Canis lupus DSP Desmoplakin

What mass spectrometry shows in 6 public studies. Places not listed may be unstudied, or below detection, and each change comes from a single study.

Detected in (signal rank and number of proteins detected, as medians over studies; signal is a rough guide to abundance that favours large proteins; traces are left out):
• MDCK cells (Canis lupus familiaris with Influenza A virus); #83 of 1300 (1 study)
• SI-6 cells (Canis lupus familiaris with Influenza A virus); #100 of 1300 (1 study)
• mammary gland stroma; #76 of 160 (1 study)
• mammary tumor; #1000 of 2000 (1 study)

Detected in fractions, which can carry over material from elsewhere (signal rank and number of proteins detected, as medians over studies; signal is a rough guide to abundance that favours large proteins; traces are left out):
• cerebrospinal fluid, extracellular vesicles; #290 of 1300 (1 study)
• proximal colon, mucus; #490 of 3200 (1 study)
• distal colon, mucus; #550 of 3600 (1 study)
• dog uterine stromal cells, extracellular vesicles; #470 of 2200 (1 study)
• ileum, mucus; #630 of 3100 (1 study)
• jejunum, mucus; #720 of 3500 (1 study)
• cecum, mucus; #660 of 2700 (1 study)
• duodenum, mucus; #890 of 3300 (1 study)

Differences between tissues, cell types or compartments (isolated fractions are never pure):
• pooled cerebrospinal fluid from dogs; SEC fraction 3 (EV-enriched) vs intact CSF: 100x higher (n=3)
• pooled cerebrospinal fluid from dogs; SEC fraction 3 vs SEC fraction 4: 7.9x higher (n=3)
• pooled cerebrospinal fluid from dogs; SEC fraction 3 vs SEC fraction 5: 11x higher (n=3)